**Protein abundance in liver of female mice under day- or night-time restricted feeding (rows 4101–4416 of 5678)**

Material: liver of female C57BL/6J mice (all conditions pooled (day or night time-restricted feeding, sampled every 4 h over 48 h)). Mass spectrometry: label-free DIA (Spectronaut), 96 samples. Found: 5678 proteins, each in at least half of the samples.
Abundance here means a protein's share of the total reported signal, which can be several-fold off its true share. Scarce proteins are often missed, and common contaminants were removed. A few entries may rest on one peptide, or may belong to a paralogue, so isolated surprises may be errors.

| rank | gene | accession | protein name | share (ppm) |
| --- | --- | --- | --- | --- |
| 4101 | Tmem70 | Q921N7 | Transmembrane protein 70, mitochondrial | 2.3 |
| 4102 | Ccdc90b | Q8C3X2 | Coiled-coil domain-containing protein 90B, mitochondrial | 2.3 |
| 4103 | Rpp30 | O88796 | Ribonuclease P protein subunit p30 | 2.3 |
| 4104 | Arhgap35 | Q91YM2 | Rho GTPase-activating protein 35 | 2.3 |
| 4105 | Cdc73 | Q8JZM7 | Parafibromin | 2.3 |
| 4106 | Rbsn | Q80Y56 | Rabenosyn-5 | 2.3 |
| 4107 | Samd9l | Q69Z37 | Sterile alpha motif domain-containing protein 9-like | 2.3 |
| 4108 | Rraga | Q80X95 | Ras-related GTP-binding protein A | 2.3 |
| 4109 | Rpap3 | Q9D706 | RNA polymerase II-associated protein 3 | 2.3 |
| 4110 | Ints7 | Q7TQK1 | Integrator complex subunit 7 | 2.3 |
| 4111 | Mbd2 | Q9Z2E1 | Methyl-CpG-binding domain protein 2 | 2.3 |
| 4112 | Sdsl | Q8R238 | Serine dehydratase-like | 2.3 |
| 4113 | Pdp2 | Q504M2 | [Pyruvate dehydrogenase [acetyl-transferring]]-phosphatase 2, mitochondrial | 2.3 |
| 4114 | Cmc2 | Q8K199 | COX assembly mitochondrial protein 2 homolog | 2.3 |
| 4115 | Cyth2 | P63034 | Cytohesin-2 | 2.3 |
| 4116 | Cc2d1a | Q8K1A6 | Coiled-coil and C2 domain-containing protein 1A | 2.3 |
| 4117 | Pus1 | Q9WU56 | Pseudouridylate synthase 1 homolog | 2.2 |
| 4118 | Plxna4 | Q80UG2 | Plexin-A4 | 2.2 |
| 4119 | Crybg1 | A0A0G2JG52 | Crystallin beta-gamma domain containing 1 | 2.2 |
| 4120 | Mme | Q61391 | Neprilysin | 2.2 |
| 4121 | Ciao2b | Q9D187 | Cytosolic iron-sulfur assembly component 2B | 2.2 |
| 4122 | Arhgap18 | Q8K0Q5 | Rho GTPase-activating protein 18 | 2.2 |
| 4123 | Rabep2 | Q91WG2 | Rab GTPase-binding effector protein 2 | 2.2 |
| 4124 | Ppfia1 | B2RXQ2 | Ppfia1 protein | 2.2 |
| 4125 | Rabgef1 | Q9JM13 | Rab5 GDP/GTP exchange factor | 2.2 |
| 4126 | Ltf | P08071 | Lactotransferrin | 2.2 |
| 4127 | Dr1 | Q91WV0 | Protein Dr1 | 2.2 |
| 4128 | Mrpl32 | Q9DCI9 | Large ribosomal subunit protein bL32m | 2.2 |
| 4129 | Rnmt | Q9D0L8 | mRNA cap guanine-N(7) methyltransferase | 2.2 |
| 4130 | Grwd1 | Q810D6 | Glutamate-rich WD repeat-containing protein 1 | 2.2 |
| 4131 | Slc12a4 | Q9JIS8 | Solute carrier family 12 member 4 | 2.2 |
| 4132 | Cpsf3 | Q9QXK7 | Cleavage and polyadenylation specificity factor subunit 3 | 2.2 |
| 4133 | Evi5 | E9PWR7 | Ecotropic viral integration site 5 | 2.2 |
| 4134 | Rpe | Q8VEE0 | Ribulose-phosphate 3-epimerase | 2.2 |
| 4135 | Myo16 | Q5DU14 | Unconventional myosin-XVI | 2.2 |
| 4136 | Tmem126b | Q9D1R1 | Complex I assembly factor TMEM126B, mitochondrial | 2.2 |
| 4137 | Dennd4a | E9Q8V6 | DENN domain containing 4A | 2.2 |
| 4138 | Rab30 | Q923S9 | Ras-related protein Rab-30 | 2.2 |
| 4139 | Dnajc25 | A2ALW5 | DnaJ homolog subfamily C member 25 | 2.2 |
| 4140 | Tmtc3 | Q8BRH0 | Protein O-mannosyl-transferase TMTC3 | 2.2 |
| 4141 | Napsa | O09043 | Napsin-A | 2.2 |
| 4142 | Nedd4l | Q8CFI0 | E3 ubiquitin-protein ligase NEDD4-like | 2.2 |
| 4143 | Stambp | Q9CQ26 | STAM-binding protein | 2.2 |
| 4144 | Otud4 | B2RRE7 | OTU domain-containing protein 4 | 2.2 |
| 4145 | Anp32e | P97822 | Acidic leucine-rich nuclear phosphoprotein 32 family member E | 2.2 |
| 4146 | Map3k4 | O08648 | Mitogen-activated protein kinase kinase kinase 4 | 2.2 |
| 4147 | Aasdhppt | Q9CQF6 | L-aminoadipate-semialdehyde dehydrogenase-phosphopantetheinyl transferase | 2.2 |
| 4148 | Sptlc2 | P97363 | Serine palmitoyltransferase 2 | 2.2 |
| 4149 | Tm6sf2 | Q8R1J1 | Transmembrane 6 superfamily member 2 | 2.2 |
| 4150 | AI182371 | A0A2I3BRQ1 | Expressed sequence AI182371 | 2.2 |
| 4151 | Sh3bp2 | E9QJU7 | SH3 domain-binding protein 2 | 2.2 |
| 4152 | Rab22a | P35285 | Ras-related protein Rab-22A | 2.2 |
| 4153 | Lzic | Q8K3C3 | Protein LZIC | 2.2 |
| 4154 | Chst13 | D3Z6E3 | Carbohydrate sulfotransferase | 2.2 |
| 4155 | Pikfyve | Q9Z1T6 | 1-phosphatidylinositol 3-phosphate 5-kinase | 2.2 |
| 4156 | Uqcc1 | Q9CWU6 | Ubiquinol-cytochrome c reductase complex assembly factor 1 | 2.2 |
| 4157 | Cyb5d2 | Q5SSH8 | Neuferricin | 2.2 |
| 4158 | Rbm42 | Q91V81 | RNA-binding protein 42 | 2.2 |
| 4159 | Ppp6r2 | Q8R3Q2 | Serine/threonine-protein phosphatase 6 regulatory subunit 2 | 2.2 |
| 4160 | Eef1e1 | Q9D1M4 | Eukaryotic translation elongation factor 1 epsilon-1 | 2.2 |
| 4161 | Yipf4 | Q8C407 | Protein YIPF4 | 2.1 |
| 4162 | Ptpn1 | P35821 | Tyrosine-protein phosphatase non-receptor type 1 | 2.1 |
| 4163 | Ptgfrn | Q9WV91 | Prostaglandin F2 receptor negative regulator | 2.1 |
| 4164 | Mst1 | P26928 | Hepatocyte growth factor-like protein | 2.1 |
| 4165 | Emc10 | Q3TAS6 | ER membrane protein complex subunit 10 | 2.1 |
| 4166 | Ptprc | P06800 | Receptor-type tyrosine-protein phosphatase C | 2.1 |
| 4167 | Serinc3 | Q9QZI9 | Serine incorporator 3 | 2.1 |
| 4168 | Fto | Q8BGW1 | Alpha-ketoglutarate-dependent dioxygenase FTO | 2.1 |
| 4169 | Epg5 | Q80TA9 | Ectopic P granules protein 5 homolog | 2.1 |
| 4170 | Emd | O08579 | Emerin | 2.1 |
| 4171 | Akap8 | Q9DBR0 | A-kinase anchor protein 8 | 2.1 |
| 4172 | Naa30 | Q8CES0 | N-alpha-acetyltransferase 30 | 2.1 |
| 4173 | Ubp1 | Q811S7 | Upstream-binding protein 1 | 2.1 |
| 4174 | Gba2 | Q69ZF3 | Non-lysosomal glucosylceramidase | 2.1 |
| 4175 | Poglut3 | G5E897 | Protein O-glucosyltransferase 3 | 2.1 |
| 4176 | Actr10 | Q9QZB7 | Actin-related protein 10 | 2.1 |
| 4177 | Gpr108 | Q91WD0 | Protein GPR108 | 2.1 |
| 4178 | Rft1 | Q8C3B8 | Man(5)GlcNAc(2)-PP-dolichol translocation protein RFT1 | 2.1 |
| 4179 | Rabl3 | Q9D4V7 | Rab-like protein 3 | 2.1 |
| 4180 | Cnnm3 | Q32NY4 | Metal transporter CNNM3 | 2.1 |
| 4181 | Oma1 | Q9D8H7 | Metalloendopeptidase OMA1, mitochondrial | 2.1 |
| 4182 | Vps33a | Q9D2N9 | Vacuolar protein sorting-associated protein 33A | 2.1 |
| 4183 | Gpaa1 | Q9WTK3 | GPI-anchor transamidase component GPAA1 | 2.1 |
| 4184 | Rassf6 | Q80UQ2 | Ras association domain-containing protein 6 | 2.1 |
| 4185 | H2-Ab1 | P14483 | H-2 class II histocompatibility antigen, A beta chain | 2.1 |
| 4186 | F13a1 | Q8BH61 | Coagulation factor XIII A chain | 2.1 |
| 4187 | Mcm7 | Q61881 | DNA replication licensing factor MCM7 | 2.1 |
| 4188 | Wapl | Q65Z40 | Wings apart-like protein homolog | 2.1 |
| 4189 | Bnip3 | O55003 | BCL2/adenovirus E1B 19 kDa protein-interacting protein 3 | 2.1 |
| 4190 | Rpl7l1 | Q9D8M4 | Large ribosomal subunit protein uL30-like 1 | 2.1 |
| 4191 | Bcas2 | Q9D287 | Pre-mRNA-splicing factor SPF27 | 2.1 |
| 4192 | Ap1g2 | O88512 | AP-1 complex subunit gamma-like 2 | 2.1 |
| 4193 | Borcs5 | Q9D920 | BLOC-1-related complex subunit 5 | 2.1 |
| 4194 | Tango6 | Q8C3S2 | Transport and Golgi organization protein 6 homolog | 2.1 |
| 4195 | Mrtfb | P59759 | Myocardin-related transcription factor B | 2.1 |
| 4196 | Derpc | P0CG14 | Decreased expression in renal and prostate cancer protein | 2.1 |
| 4197 | Mrps6 | P58064 | Small ribosomal subunit protein bS6m | 2.1 |
| 4198 | Atp2b4 | Q6Q477 | Plasma membrane calcium-transporting ATPase 4 | 2.1 |
| 4199 | Apof | Q91V80 | Apolipoprotein F | 2.1 |
| 4200 | Tp53bp2 | Q8CG79 | Apoptosis-stimulating of p53 protein 2 | 2.1 |
| 4201 | Rps6kb1 | Q8BSK8 | Ribosomal protein S6 kinase beta-1 | 2.1 |
| 4202 | gag-pro-pol | G4V4Z1 | Gag-Pol polyprotein | 2.1 |
| 4203 | Strbp | Q91WM1 | Spermatid perinuclear RNA-binding protein | 2.1 |
| 4204 | Ppwd1 | Q8CEC6 | Peptidylprolyl isomerase domain and WD repeat-containing protein 1 | 2.1 |
| 4205 | Dhrs13 | Q5SS80 | Dehydrogenase/reductase SDR family member 13 | 2.1 |
| 4206 | Cpsf7 | Q8BTV2 | Cleavage and polyadenylation specificity factor subunit 7 | 2.1 |
| 4207 | Ormdl3 | Q9CPZ6 | ORM1-like protein 3 | 2.1 |
| 4208 | A1bg | Q19LI2 | Alpha-1B-glycoprotein | 2.1 |
| 4209 | Rnf7 | Q9WTZ1 | RING-box protein 2 | 2.1 |
| 4210 | Mettl13 | Q91YR5 | eEF1A lysine and N-terminal methyltransferase | 2.1 |
| 4211 | Adgrl2 | Q8JZZ7 | Adhesion G protein-coupled receptor L2 | 2.1 |
| 4212 | Sumf1 | Q8R0F3 | Formylglycine-generating enzyme | 2.1 |
| 4213 | Chn2 | Q3V2R3 | Chimaerin | 2.1 |
| 4214 | Lrrc8d | Q8BGR2 | Volume-regulated anion channel subunit LRRC8D | 2 |
| 4215 | Cdk9 | Q99J95 | Cyclin-dependent kinase 9 | 2 |
| 4216 | Sult1e1 | Q8JZX7 | Sulfotransferase | 2 |
| 4217 | Scaf8 | Q6DID3 | SR-related and CTD-associated factor 8 | 2 |
| 4218 | Cmtm6 | Q9CZ69 | CKLF-like MARVEL transmembrane domain-containing protein 6 | 2 |
| 4219 | Ubr5 | A0A2I3BQS6 | E3 ubiquitin-protein ligase UBR5 | 2 |
| 4220 | G3UWD9 | G3UWD9 |  | 2 |
| 4221 | Exoc1 | Q8R3S6 | Exocyst complex component 1 | 2 |
| 4222 | Pip4k2b | Q80XI4 | Phosphatidylinositol 5-phosphate 4-kinase type-2 beta | 2 |
| 4223 | Tradd | Q3U0V2 | Tumor necrosis factor receptor type 1-associated DEATH domain protein | 2 |
| 4224 | Krt7 | Q9DCV7 | Keratin, type II cytoskeletal 7 | 2 |
| 4225 | Ints5 | Q8CHT3 | Integrator complex subunit 5 | 2 |
| 4226 | Ciao3 | Q7TMW6 | Cytosolic iron-sulfur assembly component 3 | 2 |
| 4227 | Nudt3 | Q9JI46 | Diphosphoinositol polyphosphate phosphohydrolase 1 | 2 |
| 4228 | Nudt4 | Q8R2U6 | Diphosphoinositol polyphosphate phosphohydrolase 2 | 2 |
| 4229 | Enoph1 | Q8BGB7 | Enolase-phosphatase E1 | 2 |
| 4230 | Brd3 | Q8K2F0 | Bromodomain-containing protein 3 | 2 |
| 4231 | Ccny | Q8BGU5 | Cyclin-Y | 2 |
| 4232 | Csrp1 | P97315 | Cysteine and glycine-rich protein 1 | 2 |
| 4233 | Brat1 | Q8C3R1 | Integrator complex assembly factor BRAT1 | 2 |
| 4234 | Hspb1 | P14602 | Heat shock protein beta-1 | 2 |
| 4235 | Vrk1 | Q80X41 | Serine/threonine-protein kinase VRK1 | 2 |
| 4236 | Rbm5 | Q91YE7 | RNA-binding protein 5 | 2 |
| 4237 | Zfand2b | Q91X58 | AN1-type zinc finger protein 2B | 2 |
| 4238 | Ciao2a | Q9DCL2 | Cytosolic iron-sulfur assembly component 2A | 2 |
| 4239 | Atrx | Q61687 | Transcriptional regulator ATRX | 2 |
| 4240 | Trmt2a | Q8BNV1 | tRNA (uracil-5-)-methyltransferase homolog A | 2 |
| 4241 | Nubp1 | Q9R060 | Cytosolic Fe-S cluster assembly factor NUBP1 | 2 |
| 4242 | Hsd3b1 | P24815 | 3 beta-hydroxysteroid dehydrogenase/Delta 5-->4-isomerase type 1 | 2 |
| 4243 | Slc35e1 | Q8CD26 | Solute carrier family 35 member E1 | 2 |
| 4244 | Fryl | F8VQ05 | FRY like transcription coactivator | 2 |
| 4245 | Thoc3 | Q8VE80 | THO complex subunit 3 | 2 |
| 4246 | Dock9 | B2RY79 | Dock9 protein | 2 |
| 4247 | Ube2v1 | Q9CZY3 | Ubiquitin-conjugating enzyme E2 variant 1 | 2 |
| 4248 | Pi4kb | Q8BKC8 | Phosphatidylinositol 4-kinase beta | 2 |
| 4249 | Ctdp1 | Q7TSG2 | RNA polymerase II subunit A C-terminal domain phosphatase | 2 |
| 4250 | Msh6 | P54276 | DNA mismatch repair protein Msh6 | 2 |
| 4251 | Mtif3 | Q9CZD5 | Translation initiation factor IF-3, mitochondrial | 2 |
| 4252 | Cdh1 | P09803 | Cadherin-1 | 2 |
| 4253 | Trim21 | Q62191 | E3 ubiquitin-protein ligase TRIM21 | 2 |
| 4254 | Psen2 | Q61144 | Presenilin-2 | 2 |
| 4255 | Ppp4c | P97470 | Serine/threonine-protein phosphatase 4 catalytic subunit | 2 |
| 4256 | Bin2 | D3Z6Q9 | Bridging integrator 2 | 2 |
| 4257 | Myd88 | P22366 | Myeloid differentiation primary response protein MyD88 | 2 |
| 4258 | Elmod2 | Q8BGF6 | ELMO domain-containing protein 2 | 2 |
| 4259 | Mta3 | Q924K8 | Metastasis-associated protein MTA3 | 2 |
| 4260 | Dalrd3 | Q6PJN8 | DALR anticodon-binding domain-containing protein 3 | 2 |
| 4261 | Sash1 | P59808 | SAM and SH3 domain-containing protein 1 | 2 |
| 4262 | Cbx5 | Q61686 | Chromobox protein homolog 5 | 2 |
| 4263 | Ndufb2 | Q9CPU2 | NADH dehydrogenase [ubiquinone] 1 beta subcomplex subunit 2, mitochondrial | 2 |
| 4264 | Epm2aip1 | Q8VEH5 | EPM2A-interacting protein 1 | 2 |
| 4265 | Ncoa5 | Q91W39 | Nuclear receptor coactivator 5 | 2 |
| 4266 | Amy1 | P00687 | Alpha-amylase 1 | 2 |
| 4267 | Itgb3 | O54890 | Integrin beta-3 | 2 |
| 4268 | Wdr20 | Q3ULP2 | WD repeat-containing protein 20 | 2 |
| 4269 | Mcm5 | P49718 | DNA replication licensing factor MCM5 | 2 |
| 4270 | Q80WR5 | Q80WR5 | UPF0688 protein C1orf174 homolog | 2 |
| 4271 | Erlec1 | Q8VEH8 | Endoplasmic reticulum lectin 1 | 1.9 |
| 4272 | Chchd1 | Q9CQA6 | Small ribosomal subunit protein mS37 | 1.9 |
| 4273 | Msh2 | P43247 | DNA mismatch repair protein Msh2 | 1.9 |
| 4274 | Tomm6 | Q9CQN3 | Mitochondrial import receptor subunit TOM6 homolog | 1.9 |
| 4275 | Rpp25l | Q99JH1 | Ribonuclease P protein subunit p25-like protein | 1.9 |
| 4276 | Gtf2b | P62915 | Transcription initiation factor IIB | 1.9 |
| 4277 | Ebna1bp2 | Q9D903 | Probable rRNA-processing protein EBP2 | 1.9 |
| 4278 | Wipf2 | Q6PEV3 | WAS/WASL-interacting protein family member 2 | 1.9 |
| 4279 | Habp2 | Q8K0D2 | Factor VII-activating protease | 1.9 |
| 4280 | Lman2l | P59481 | VIP36-like protein | 1.9 |
| 4281 | Dock5 | B2RY04 | Dedicator of cytokinesis protein 5 | 1.9 |
| 4282 | Kdm1a | Q6ZQ88 | Lysine-specific histone demethylase 1A | 1.9 |
| 4283 | Aven | Q9D9K3 | Cell death regulator Aven | 1.9 |
| 4284 | Tbc1d24 | Q3UUG6 | TBC1 domain family member 24 | 1.9 |
| 4285 | Cnp | P16330 | 2',3'-cyclic-nucleotide 3'-phosphodiesterase | 1.9 |
| 4286 | Mapt | P10637 | Microtubule-associated protein tau | 1.9 |
| 4287 | Agps | Q8C0I1 | Alkyldihydroxyacetonephosphate synthase, peroxisomal | 1.9 |
| 4288 | Gpx7 | Q99LJ6 | Glutathione peroxidase 7 | 1.9 |
| 4289 | Alg9 | Q8VDI9 | Alpha-1,2-mannosyltransferase ALG9 | 1.9 |
| 4290 | Polr2c | P97760 | DNA-directed RNA polymerase II subunit RPB3 | 1.9 |
| 4291 | Bud31 | Q6PGH1 | Protein BUD31 homolog | 1.9 |
| 4292 | Rnf185 | Q91YT2 | E3 ubiquitin-protein ligase RNF185 | 1.9 |
| 4293 | Cggbp1 | Q8BHG9 | CGG triplet repeat-binding protein 1 | 1.9 |
| 4294 | Prkab1 | Q9R078 | 5'-AMP-activated protein kinase subunit beta-1 | 1.9 |
| 4295 | Bop1 | P97452 | Ribosome biogenesis protein BOP1 | 1.9 |
| 4296 | Mcfd2 | Q8K5B2 | Multiple coagulation factor deficiency protein 2 homolog | 1.9 |
| 4297 | Xiap | Q60989 | E3 ubiquitin-protein ligase XIAP | 1.9 |
| 4298 | Them6 | Q80ZW2 | Protein THEM6 | 1.9 |
| 4299 | Trim31 | Q8R0K2 | E3 ubiquitin-protein ligase TRIM31 | 1.9 |
| 4300 | Dido1 | Q8C9B9 | Death-inducer obliterator 1 | 1.9 |
| 4301 | Adnp | Q9Z103 | Activity-dependent neuroprotector homeobox protein | 1.9 |
| 4302 | Rnf25 | Q9QZR0 | E3 ubiquitin-protein ligase RNF25 | 1.9 |
| 4303 | Anapc4 | Q91W96 | Anaphase-promoting complex subunit 4 | 1.9 |
| 4304 | Atpaf1 | Q811I0 | ATP synthase mitochondrial F1 complex assembly factor 1 | 1.9 |
| 4305 | Gng5 | Q80SZ7 | Guanine nucleotide-binding protein G(I)/G(S)/G(O) subunit gamma-5 | 1.9 |
| 4306 | Exosc2 | Q8VBV3 | Exosome complex component RRP4 | 1.9 |
| 4307 | Ces1a | E9PYP1 | Carboxylic ester hydrolase | 1.9 |
| 4308 | Maea | Q4VC33 | E3 ubiquitin-protein transferase MAEA | 1.9 |
| 4309 | Lamtor3 | O88653 | Ragulator complex protein LAMTOR3 | 1.9 |
| 4310 | Cds2 | Q99L43 | Phosphatidate cytidylyltransferase 2 | 1.9 |
| 4311 | Rab17 | P35292 | Ras-related protein Rab-17 | 1.9 |
| 4312 | B4galt1 | P15535 | Beta-1,4-galactosyltransferase 1 | 1.9 |
| 4313 | Alg11 | Q3TZM9 | GDP-Man:Man(3)GlcNAc(2)-PP-Dol alpha-1,2-mannosyltransferase | 1.9 |
| 4314 | Dguok | Q9QX60 | Deoxyguanosine kinase, mitochondrial | 1.9 |
| 4315 | Hemk2 | Q6SKR2 | Methyltransferase HEMK2 | 1.9 |
| 4316 | Rnf40 | Q3U319 | E3 ubiquitin-protein ligase BRE1B | 1.9 |
| 4317 | Tuba1c | P68373 | Tubulin alpha-1C chain | 1.9 |
| 4318 | Ddhd2 | Q80Y98 | Triacylglycerol hydrolase DDHD2 | 1.9 |
| 4319 | C1galt1 | Q9JJ06 | Glycoprotein-N-acetylgalactosamine 3-beta-galactosyltransferase 1 | 1.9 |
| 4320 | Ncbp2as2 | A0A0J9YTR2 | Ncbp2 antisense 2 (head to head) | 1.9 |
| 4321 | Pank1 | Q8K4K6 | Pantothenate kinase 1 | 1.9 |
| 4322 | Nup43 | P59235 | Nucleoporin Nup43 | 1.9 |
| 4323 | Usp16 | Q99LG0 | Ubiquitin carboxyl-terminal hydrolase 16 | 1.9 |
| 4324 | Bak1 | O08734 | Bcl-2 homologous antagonist/killer | 1.8 |
| 4325 | Guk1 | Q64520 | Guanylate kinase | 1.8 |
| 4326 | Tbc1d17 | Q8BYH7 | TBC1 domain family member 17 | 1.8 |
| 4327 | F11 | Q91Y47 | Coagulation factor XI | 1.8 |
| 4328 | Vps50 | Q8CI71 | Syndetin | 1.8 |
| 4329 | Lrrc41 | Q8K1C9 | Leucine-rich repeat-containing protein 41 | 1.8 |
| 4330 | Kng2 | Q6S9I0 | Kininogen 2 | 1.8 |
| 4331 | Tbce | Q8CIV8 | Tubulin-specific chaperone E | 1.8 |
| 4332 | Bag1 | Q60739 | BAG family molecular chaperone regulator 1 | 1.8 |
| 4333 | Ifrd2 | Q9D8U0 | Interferon-related developmental regulator 2 | 1.8 |
| 4334 | Lipt2 | Q9D009 | Octanoyl-[acyl-carrier-protein]:protein N-octanoyltransferase LIPT2, mitochondrial | 1.8 |
| 4335 | Bloc1s5 | Q8R015 | Biogenesis of lysosome-related organelles complex 1 subunit 5 | 1.8 |
| 4336 | Rnf20 | Q5DTM8 | E3 ubiquitin-protein ligase BRE1A | 1.8 |
| 4337 | Abca3 | Q8R420 | Phospholipid-transporting ATPase ABCA3 | 1.8 |
| 4338 | B4galt5 | Q9JMK0 | Beta-1,4-galactosyltransferase 5 | 1.8 |
| 4339 | H2-Q7 | P14429 | H-2 class I histocompatibility antigen, Q7 alpha chain | 1.8 |
| 4340 | Pex13 | Q9D0K1 | Peroxisomal membrane protein PEX13 | 1.8 |
| 4341 | Ralgapb | Q8BQZ4 | Ral GTPase-activating protein subunit beta | 1.8 |
| 4342 | Lpin2 | E9PWN0 | phosphatidate phosphatase | 1.8 |
| 4343 | Tom1l2 | Q5SRX1 | TOM1-like protein 2 | 1.8 |
| 4344 | Mup14 | B8JI96 | Major urinary protein 14 | 1.8 |
| 4345 | Mrps18c | Q8R2L5 | Small ribosomal subunit protein bS18m | 1.8 |
| 4346 | Tnrc6b | Q8BKI2 | Trinucleotide repeat-containing gene 6B protein | 1.8 |
| 4347 | Srebf1 | Q9WTN3 | Sterol regulatory element-binding protein 1 | 1.8 |
| 4348 | Zfyve26 | Q5DU37 | Zinc finger FYVE domain-containing protein 26 | 1.8 |
| 4349 | Cd74 | P04441 | H-2 class II histocompatibility antigen gamma chain | 1.8 |
| 4350 | Gmds | Q8K0C9 | GDP-mannose 4,6 dehydratase | 1.8 |
| 4351 | Ipo8 | Q7TMY7 | Importin-8 | 1.8 |
| 4352 | Arhgef6 | Q8K4I3 | Rho guanine nucleotide exchange factor 6 | 1.8 |
| 4353 | Pxmp4 | Q9JJW0 | Peroxisomal membrane protein 4 | 1.8 |
| 4354 | Cnot10 | Q8BH15 | CCR4-NOT transcription complex subunit 10 | 1.8 |
| 4355 | Dpcd | Q8BPA8 | Protein DPCD | 1.8 |
| 4356 | Mtmr12 | Q80TA6 | Myotubularin-related protein 12 | 1.8 |
| 4357 | Mup20 | Q5FW60 | Major urinary protein 20 | 1.8 |
| 4358 | Ghr | P16882 | Growth hormone receptor | 1.8 |
| 4359 | Wdr36 | Q3TA68 | WD repeat domain 36 | 1.8 |
| 4360 | Gabarapl1 | Q8R3R8 | Gamma-aminobutyric acid receptor-associated protein-like 1 | 1.8 |
| 4361 | Rab24 | P35290 | Ras-related protein Rab-24 | 1.8 |
| 4362 | Rnase4 | Q5UCA9 | Ribonuclease 4 | 1.8 |
| 4363 | Cox20 | Q9D7J4 | Cytochrome c oxidase assembly protein COX20, mitochondrial | 1.8 |
| 4364 | Map3k5 | O35099 | Mitogen-activated protein kinase kinase kinase 5 | 1.8 |
| 4365 | Hspa12b | Q9CZJ2 | Heat shock 70 kDa protein 12B | 1.8 |
| 4366 | Lipc | P27656 | Hepatic triacylglycerol lipase | 1.8 |
| 4367 | Depdc7 | Q91WS7 | DEP domain-containing protein 7 | 1.8 |
| 4368 | Tmem230 | Q8CIB6 | Transmembrane protein 230 | 1.8 |
| 4369 | Isca1 | Q9D924 | Iron-sulfur cluster assembly 1 homolog, mitochondrial | 1.8 |
| 4370 | Cnot2 | Q8C5L3 | CCR4-NOT transcription complex subunit 2 | 1.8 |
| 4371 | Vav1 | P27870 | Proto-oncogene vav | 1.8 |
| 4372 | Arhgap45 | Q3TBD2 | Rho GTPase-activating protein 45 | 1.8 |
| 4373 | Arrb1 | Q8BWG8 | Beta-arrestin-1 | 1.8 |
| 4374 | Saa4 | P31532 | Serum amyloid A-4 protein | 1.8 |
| 4375 | Ppp4r3a | Q6P2K6 | Serine/threonine-protein phosphatase 4 regulatory subunit 3A | 1.8 |
| 4376 | Mrpl57 | Q9CQF8 | Large ribosomal subunit protein mL63 | 1.8 |
| 4377 | Pnpla7 | A2AJ88 | Patatin-like phospholipase domain-containing protein 7 | 1.8 |
| 4378 | Jmjd6 | Q9ERI5 | Bifunctional arginine demethylase and lysyl-hydroxylase JMJD6 | 1.8 |
| 4379 | Ibtk | Q6ZPR6 | Inhibitor of Bruton tyrosine kinase | 1.8 |
| 4380 | Tmem115 | Q9WUH1 | Transmembrane protein 115 | 1.8 |
| 4381 | Hsdl1 | Q8BTX9 | Inactive hydroxysteroid dehydrogenase-like protein 1 | 1.8 |
| 4382 | Enpp3 | Q6DYE8 | Ectonucleotide pyrophosphatase/phosphodiesterase family member 3 | 1.8 |
| 4383 | Dmtn | Q9WV69 | Dematin | 1.8 |
| 4384 | Wipf3 | P0C7L0 | WAS/WASL-interacting protein family member 3 | 1.8 |
| 4385 | Trmt1 | Q3TX08 | tRNA (guanine(26)-N(2))-dimethyltransferase | 1.8 |
| 4386 | Msi2 | Q920Q6 | RNA-binding protein Musashi homolog 2 | 1.8 |
| 4387 | Dock2 | Q8C3J5 | Dedicator of cytokinesis protein 2 | 1.8 |
| 4388 | Ubap2 | Q91VX2 | Ubiquitin-associated protein 2 | 1.8 |
| 4389 | F12 | Q80YC5 | Coagulation factor XII | 1.7 |
| 4390 | Ascc1 | Q9D8Z1 | Activating signal cointegrator 1 complex subunit 1 | 1.7 |
| 4391 | Ptcd1 | Q8C2E4 | Pentatricopeptide repeat-containing protein 1, mitochondrial | 1.7 |
| 4392 | Smarca4 | Q3TKT4 | SWI/SNF-related matrix-associated actin-dependent regulator of chromatin subfamily A member 4 | 1.7 |
| 4393 | Ogn | Q62000 | Mimecan | 1.7 |
| 4394 | C8a | Q8K182 | Complement component C8 alpha chain | 1.7 |
| 4395 | Tmem260 | Q8BMD6 | Protein O-mannosyl-transferase TMEM260 | 1.7 |
| 4396 | Zfand1 | Q8BFR6 | AN1-type zinc finger protein 1 | 1.7 |
| 4397 | Nup62 | Q63850 | Nuclear pore glycoprotein p62 | 1.7 |
| 4398 | Szrd1 | Q6NXN1 | SUZ RNA-binding domain-containing | 1.7 |
| 4399 | Mta1 | Q8K4B0 | Metastasis-associated protein MTA1 | 1.7 |
| 4400 | Rpa3 | Q9CQ71 | Replication protein A 14 kDa subunit | 1.7 |
| 4401 | Isy1 | Q69ZQ2 | Pre-mRNA-splicing factor ISY1 homolog | 1.7 |
| 4402 | Dhx38 | Q80X98 | Pre-mRNA-splicing factor ATP-dependent RNA helicase PRP16 | 1.7 |
| 4403 | Abcc5 | Q9R1X5 | ATP-binding cassette sub-family C member 5 | 1.7 |
| 4404 | Qrich1 | G3X8R5 | Glutamine-rich 1 | 1.7 |
| 4405 | Mrpl48 | A0A140LHT6 | Large ribosomal subunit protein mL48 | 1.7 |
| 4406 | Ergic2 | Q9CR89 | Endoplasmic reticulum-Golgi intermediate compartment protein 2 | 1.7 |
| 4407 | Entpd1 | P55772 | Ectonucleoside triphosphate diphosphohydrolase 1 | 1.7 |
| 4408 | Pnpla6 | A0A140LI54 | lysophospholipase | 1.7 |
| 4409 | Wdtc1 | Q80ZK9 | WD and tetratricopeptide repeats protein 1 | 1.7 |
| 4410 | Cln5 | Q3UMW8 | Bis(monoacylglycero)phosphate synthase CLN5 | 1.7 |
| 4411 | Ckm | P07310 | Creatine kinase M-type | 1.7 |
| 4412 | Galnt1 | O08912 | Polypeptide N-acetylgalactosaminyltransferase 1 | 1.7 |
| 4413 | Wipf1 | Q8K1I7 | WAS/WASL-interacting protein family member 1 | 1.7 |
| 4414 | Gtpbp8 | Q9CY28 | GTP-binding protein 8 | 1.7 |
| 4415 | Glmp | Q9JHJ3 | Glycosylated lysosomal membrane protein | 1.7 |
| 4416 | Rbm22 | Q8BHS3 | Pre-mRNA-splicing factor RBM22 | 1.7 |